Sus scrofa TMCO1 – Calcium load-activated calcium channel [C5HGF3]

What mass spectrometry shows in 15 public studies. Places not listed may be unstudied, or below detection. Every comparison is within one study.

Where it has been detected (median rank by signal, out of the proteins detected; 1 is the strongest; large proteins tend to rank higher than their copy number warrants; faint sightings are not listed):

cecum | no. 1200 of 3500 (1 study)
liver | no. 1700 of 5600 (1 study)
IPEC-J2 cells (Sus scrofa with Salmonella enterica) | no. 1100 of 2100 (1 study)
pancreas | no. 1900 of 6500 (2 studies, 1300 to 2600)
kidney | no. 1400 of 3300 (1 study)
longissimus dorsi muscle | no. 1900 of 5100 (1 study)
granulosa cells | no. 1800 of 4300 (1 study)
IPEC-J2 cells | no. 1300 of 2000 (1 study)
lung | no. 2500 of 6100 (1 study)
pancreatic ductal organoids | no. 3000 of 8300 (1 study)
lung | no. 2300 of 4600 (1 study)
right atrium | no. 2900 of 5200 (1 study)
left atrium | no. 2900 of 5200 (1 study)
right ventricle | no. 3100 of 5000 (1 study)
left ventricle | no. 3100 of 5000 (1 study)
endometrium | no. 3500 of 5100 (1 study)
anterior pituitary cells | no. 4400 of 6400 (1 study)

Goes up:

6 months vs 0 months old, large-body Lijiang pigs [longissimus dorsi muscle of large-body Lijiang pigs]: 1.9× (n=3)
6 months vs 0 months old, small-body Lijiang pigs [longissimus dorsi muscle of small-body Lijiang pigs]: 2.1× (n=3)

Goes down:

postnatal day 1 vs adult [liver microsomes of Göttingen minipigs]: 1.7× (n=4)
gestational day 108 vs adult [liver microsomes of Göttingen minipigs]: 1.5× (n=4)